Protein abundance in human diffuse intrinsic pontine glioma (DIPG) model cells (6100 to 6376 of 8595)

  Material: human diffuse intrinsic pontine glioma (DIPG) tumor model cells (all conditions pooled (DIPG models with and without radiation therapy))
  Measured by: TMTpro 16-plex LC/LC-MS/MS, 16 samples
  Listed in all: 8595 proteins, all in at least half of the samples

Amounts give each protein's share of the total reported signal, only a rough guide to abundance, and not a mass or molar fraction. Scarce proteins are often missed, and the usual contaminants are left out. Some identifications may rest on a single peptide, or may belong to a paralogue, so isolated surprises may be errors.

RNF146 [Q9NTX7]: 10 ppm; SLFN5 [Q08AF3]: 10 ppm; NFKBIE [O00221]: 10 ppm; TNS2 [Q63HR2]: 10 ppm; PHYHIPL [Q96FC7]: 10 ppm; NUDT16 [Q96DE0]: 10 ppm; DGLUCY [Q7Z3D6]: 10 ppm; ATP7A [Q04656]: 10 ppm; CHL1 [O00533]: 10 ppm; RNASEL [Q05823]: 10 ppm; TENM2 [Q9NT68]: 10 ppm; TUBGCP3 [Q96CW5]: 10 ppm; DCAF11 [Q8TEB1]: 10 ppm; AGPAT2 [O15120]: 10 ppm; NOL3 [O60936]: 10 ppm; SHROOM2 [Q13796]: 10 ppm; CMTR2 [Q8IYT2]: 10 ppm; MT3 [P25713]: 10 ppm; MYO10 [Q9HD67]: 10 ppm.
ZNF330 [Q9Y3S2]: 10 ppm; SLC27A1 [Q6PCB7]: 10 ppm; SUFU [Q9UMX1]: 10 ppm; CDKN2A [P42771]: 10 ppm; BRPF3 [Q9ULD4]: 10 ppm; CDKN1B [P46527]: 10 ppm; PBX1 [P40424]: 10 ppm; DNAH12 [Q6ZR08]: 10 ppm; CCDC97 [Q96F63]: 10 ppm; SNX24 [Q9Y343]: 10 ppm; TBC1D17 [Q9HA65]: 10 ppm; DGKZ [Q13574]: 10 ppm; DMXL2 [Q8TDJ6]: 10 ppm; CHRAC1 [Q9NRG0]: 10 ppm; DPY19L3 [Q6ZPD9]: 10 ppm; DDHD2 [O94830]: 10 ppm; KMT2D [O14686]: 10 ppm; CLK2 [P49760]: 10 ppm; C1orf52 [Q8N6N3]: 10 ppm.
LAMTOR5 [O43504]: 10 ppm; ATM [Q13315]: 10 ppm; DAAM1 [Q9Y4D1]: 10 ppm; GDPGP1 [Q6ZNW5]: 10 ppm; CEP85 [Q6P2H3]: 10 ppm; PLA2G6 [O60733]: 10 ppm; IFT43 [Q96FT9]: 10 ppm; ARSA [P15289]: 10 ppm; MGLL [Q99685]: 10 ppm; SH3D19 [A0A0U1RQE4]: 10 ppm; MAZ [P56270]: 10 ppm; SH3RF1 [Q7Z6J0]: 10 ppm; ANO6 [Q4KMQ2]: 10 ppm; RBFA [Q8N0V3]: 10 ppm; DAB2 [P98082]: 10 ppm; TSPAN31 [Q12999]: 10 ppm; THBS4 [P35443]: 10 ppm; NEK1 [Q96PY6]: 10 ppm; CHKB [Q9Y259]: 10 ppm.
TMUB2 [Q71RG4]: 10 ppm; MMGT1 [Q8N4V1]: 10 ppm; CASP2 [P42575]: 10 ppm; MLLT10 [P55197]: 10 ppm; SLC25A23 [Q9BV35]: 10 ppm; TUT4 [Q5TAX3]: 10 ppm; NOL8 [Q76FK4]: 10 ppm; BCAS3 [Q9H6U6]: 10 ppm; MED10 [Q9BTT4]: 10 ppm; GAB2 [Q9UQC2]: 10 ppm; CYBRD1 [Q53TN4]: 10 ppm; USP6NL [Q92738]: 10 ppm; ZNF121 [P58317]: 10 ppm; B7Z8Z9 (cDNA FLJ58721, highly similar to RAC-beta serine/threonine-protein kinase (EC2.7.11.1)): 10 ppm; EPHA8 [P29322]: 10 ppm; DNAJC16 [Q9Y2G8]: 9.9 ppm; UQCC1 [Q9NVA1]: 9.9 ppm; MYD88 [Q99836]: 9.9 ppm; RBM [Q13382]: 9.9 ppm.
CCDC33 [Q8N5R6]: 9.9 ppm; FBLIM1 [Q8WUP2]: 9.9 ppm; HMG20B [Q9P0W2]: 9.9 ppm; NUS1 [Q96E22]: 9.9 ppm; GRID1 [Q9ULK0]: 9.9 ppm; ERAL1 [O75616]: 9.9 ppm; E2F3 [O00716]: 9.9 ppm; OCIAD2 [Q56VL3]: 9.9 ppm; PITPNC1 [Q9UKF7]: 9.9 ppm; ZNF286A [Q9HBT8]: 9.9 ppm; PAX3 [P23760]: 9.9 ppm; B4DPL3 (cDNA FLJ55171, highly similar to Transcription factor EB): 9.9 ppm; GKAP1 [Q5VSY0]: 9.9 ppm; NR1D1 [P20393]: 9.9 ppm; TFPT [P0C1Z6]: 9.9 ppm; RNF25 [Q96BH1]: 9.9 ppm; PMFBP1 [Q8TBY8]: 9.9 ppm; RARS2 [Q5T160]: 9.9 ppm; MRM3 [Q9HC36]: 9.9 ppm.
ECHDC1 [Q9NTX5]: 9.9 ppm; LMOD1 [P29536]: 9.8 ppm; GTF2H2 [Q13888]: 9.8 ppm; GET1 [O00258]: 9.8 ppm; PHF19 [Q5T6S3]: 9.8 ppm; ZMYM1 [Q5SVZ6]: 9.8 ppm; CLN6 [Q9NWW5]: 9.8 ppm; NR1D2 [Q14995]: 9.8 ppm; WNK4 [Q96J92]: 9.8 ppm; TUBGCP6 [Q96RT7]: 9.8 ppm; OBI1 [Q5W0B1]: 9.8 ppm; CCDC117 [Q8IWD4]: 9.8 ppm; TCHH [Q07283]: 9.8 ppm; TTF2 [Q9UNY4]: 9.8 ppm; STK11IP [Q8N1F8]: 9.8 ppm; SMARCAL1 [Q9NZC9]: 9.8 ppm; ACOX3 [O15254]: 9.8 ppm; MCFD2 [Q8NI22]: 9.8 ppm; ZNF217 [O75362]: 9.8 ppm.
MID1 [O15344]: 9.8 ppm; CRBN [Q96SW2]: 9.8 ppm; MAF [O75444]: 9.8 ppm; TRMT13 [Q9NUP7]: 9.8 ppm; STXBP6 [Q8NFX7]: 9.7 ppm; SNX33 [Q8WV41]: 9.7 ppm; EPHA4 [P54764]: 9.7 ppm; ZC3HAV1L [Q96H79]: 9.7 ppm; PDGFRB [P09619]: 9.7 ppm; SLC7A6OS [Q96CW6]: 9.7 ppm; GPR89A [B7ZAQ6]: 9.7 ppm; ASTN2 [O75129]: 9.7 ppm; PNPLA6 [Q8IY17]: 9.7 ppm; H0Y980 (Uncharacterized protein): 9.7 ppm; MED21 [Q13503]: 9.7 ppm; MOCS3 [O95396]: 9.7 ppm; SLC6A8 [P48029]: 9.7 ppm; RECQL5 [O94762]: 9.7 ppm; ATF6 [P18850]: 9.7 ppm.
MAPK10 [P53779]: 9.7 ppm; TENT4B [Q8NDF8]: 9.7 ppm; C3orf38 [Q5JPI3]: 9.7 ppm; DYNC2H1 [Q8NCM8]: 9.7 ppm; KDSR [Q06136]: 9.7 ppm; DCUN1D1 [Q96GG9]: 9.7 ppm; OFD1 [O75665]: 9.6 ppm; EXTL2 [Q9UBQ6]: 9.6 ppm; BDH1 [Q02338]: 9.6 ppm; PLP2 [Q04941]: 9.6 ppm; TBC1D22A [Q8WUA7]: 9.6 ppm; STX17 [P56962]: 9.6 ppm; RPAP2 [Q8IXW5]: 9.6 ppm; MIDEAS [A0A1C7CYX1]: 9.6 ppm; Q6ZU43 (cDNA FLJ44007 fis, clone TESTI4023762): 9.6 ppm; TOR3A [Q9H497]: 9.6 ppm; E9PCH4 (Rap guanine nucleotide exchange factor 6): 9.6 ppm; PKIG [Q9Y2B9]: 9.6 ppm; STON1 [Q9Y6Q2]: 9.6 ppm.
SEZ6L2 [Q6UXD5]: 9.6 ppm; ZFYVE1 [Q9HBF4]: 9.6 ppm; SNCG [O76070]: 9.6 ppm; CDR2L [Q86X02]: 9.6 ppm; LONP2 [Q86WA8]: 9.6 ppm; RLF [Q13129]: 9.6 ppm; XYLT1 [Q86Y38]: 9.6 ppm; SULF2 [Q8IWU5]: 9.5 ppm; RASSF8 [Q8NHQ8]: 9.5 ppm; NKIRAS1 [Q9NYS0]: 9.5 ppm; WWOX [Q9NZC7]: 9.5 ppm; YTHDC2 [Q9H6S0]: 9.5 ppm; LYSMD1 [Q96S90]: 9.5 ppm; SCD [O00767]: 9.5 ppm; PSRC1 [Q6PGN9]: 9.5 ppm; SKI [P12755]: 9.5 ppm; CHI3L1 [P36222]: 9.5 ppm; MTFP1 [Q9UDX5]: 9.5 ppm; SNRNP35 [Q16560]: 9.5 ppm.
ERBB3 [P21860]: 9.5 ppm; STXBP4 [Q6ZWJ1]: 9.5 ppm; IBA57 [Q5T440]: 9.5 ppm; CTNND2 [Q9UQB3]: 9.5 ppm; ZBTB9 [Q96C00]: 9.5 ppm; ATXN1L [P0C7T5]: 9.5 ppm; SLC25A46 [Q96AG3]: 9.5 ppm; ZNF687 [Q8N1G0]: 9.5 ppm; TSEN54 [Q7Z6J9]: 9.5 ppm; SMG6 [Q86US8]: 9.5 ppm; DHX33 [Q9H6R0]: 9.5 ppm; MAGI2 [Q86UL8]: 9.5 ppm; GORAB [Q5T7V8]: 9.5 ppm; ABCA2 [Q9BZC7]: 9.4 ppm; DGCR8 [Q8WYQ5]: 9.4 ppm; GIGYF1 [O75420]: 9.4 ppm; TIPIN [Q9BVW5]: 9.4 ppm; NRF1 [Q16656]: 9.4 ppm; GLI3 [P10071]: 9.4 ppm.
ZBTB21 [Q9ULJ3]: 9.4 ppm; CAVIN3 [Q969G5]: 9.4 ppm; IGFBP3 [P17936]: 9.4 ppm; SFXN4 [Q6P4A7]: 9.4 ppm; YIPF3 [Q9GZM5]: 9.4 ppm; TMCC3 [Q9ULS5]: 9.4 ppm; NCOA6 [Q14686]: 9.4 ppm; BLTP3A [Q6BDS2]: 9.4 ppm; SPAST [Q9UBP0]: 9.4 ppm; LHPP [Q9H008]: 9.4 ppm; ANGPTL2 [Q9UKU9]: 9.4 ppm; ADGRE5 [P48960]: 9.4 ppm; GBP2 [P32456]: 9.4 ppm; CCDC59 [Q9P031]: 9.4 ppm; FOXP1 [Q9H334]: 9.3 ppm; TTC33 [Q6PID6]: 9.3 ppm; OAS1 [P00973]: 9.3 ppm; CWC25 [Q9NXE8]: 9.3 ppm; NUBP1 [P53384]: 9.3 ppm.
NLGN2 [Q8NFZ4]: 9.3 ppm; C6orf47 [O95873]: 9.3 ppm; NPHP3 [Q7Z494]: 9.3 ppm; NANP [Q8TBE9]: 9.3 ppm; MEF2C [Q06413]: 9.3 ppm; PPP1R13L [Q8WUF5]: 9.3 ppm; ARHGAP45 [Q92619]: 9.3 ppm; PNKD [Q8N490]: 9.3 ppm; KANK2 [Q63ZY3]: 9.3 ppm; RLBP1 [P12271]: 9.3 ppm; MTTP [P55157]: 9.3 ppm; OSBPL5 [Q9H0X9]: 9.3 ppm; ARFGEF3 [Q5TH69]: 9.3 ppm; ANKRD40 [Q6AI12]: 9.3 ppm; MASTL [Q96GX5]: 9.3 ppm; ZNF740 [Q8NDX6]: 9.3 ppm; B3GALNT2 [Q8NCR0]: 9.2 ppm; RNASEH1 [O60930]: 9.2 ppm; USP32 [Q8NFA0]: 9.2 ppm.
GRID2 [O43424]: 9.2 ppm; ANGEL2 [Q5VTE6]: 9.2 ppm; REL [Q04864]: 9.2 ppm; PLCD3 [Q8N3E9]: 9.2 ppm; BRD9 [Q9H8M2]: 9.2 ppm; ZNRF2 [Q8NHG8]: 9.2 ppm; DUSP11 [O75319]: 9.2 ppm; B7Z7U9 (cDNA FLJ50917, highly similar to Propionyl-CoA carboxylase beta chain, mitochondrial): 9.2 ppm; AFG2B [Q9BVQ7]: 9.2 ppm; NCAPG2 [Q86XI2]: 9.2 ppm; WDR62 [O43379]: 9.2 ppm; OSBPL10 [Q9BXB5]: 9.2 ppm; MMADHC [Q9H3L0]: 9.2 ppm; FASTKD5 [Q7L8L6]: 9.2 ppm; PPP2R3A [Q06190]: 9.2 ppm; TMEM237 [Q96Q45]: 9.2 ppm; NPRL2 [Q8WTW4]: 9.2 ppm; CEP41 [Q9BYV8]: 9.2 ppm; GTF2H4 [Q92759]: 9.2 ppm.
STOM [P27105]: 9.1 ppm; COMMD6 [Q7Z4G1]: 9.1 ppm; SPCS1 [Q9Y6A9]: 9.1 ppm; MGRN1 [O60291]: 9.1 ppm; RRP36 [Q96EU6]: 9.1 ppm; MGST2 [Q99735]: 9.1 ppm; ATP9B [O43861]: 9.1 ppm; SP3 [Q02447]: 9.1 ppm; TIMM29 [Q9BSF4]: 9.1 ppm; CNOT7 [Q9UIV1]: 9.1 ppm; FBLN1 [P23142]: 9.1 ppm; COL22A1 [Q8NFW1]: 9.1 ppm; RAB27A [P51159]: 9.1 ppm; PIAS1 [O75925]: 9.1 ppm; FSTL1 [Q12841]: 9.1 ppm; SQSTM1 [Q13501]: 9.1 ppm; MEX3D [Q86XN8]: 9.1 ppm; PTGR2 [Q8N8N7]: 9.1 ppm; ADAT3 [Q96EY9]: 9.1 ppm.
RPP38 [P78345]: 9.1 ppm; MRFAP1 [Q9Y605]: 9.1 ppm; SYN1 [P17600]: 9 ppm; RIPK2 [O43353]: 9 ppm; MEX3C [Q5U5Q3]: 9 ppm; TADA1 [Q96BN2]: 9 ppm; GTF2E1 [P29083]: 9 ppm; CEP192 [Q8TEP8]: 9 ppm; Mgu [P10746]: 9 ppm; MADD [Q8WXG6]: 9 ppm; INO80 [Q9ULG1]: 9 ppm.